# Plasmodium falciparum PF3D7_0629900 (Sec14-like cytosolic factor or phosphatidylinositol/phosphatidylcholine transfer protein, putative) [C6KTD4]

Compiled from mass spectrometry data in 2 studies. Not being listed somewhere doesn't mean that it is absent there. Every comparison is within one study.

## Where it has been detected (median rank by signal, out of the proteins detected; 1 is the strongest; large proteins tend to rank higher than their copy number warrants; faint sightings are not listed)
cultured cells (Plasmodium falciparum with Homo sapiens) [rank 890 of 2600 (1 study)]
gametocytes [rank 2500 of 4300 (1 study)]
cultured cells [rank 2900 of 4200 (1 study)]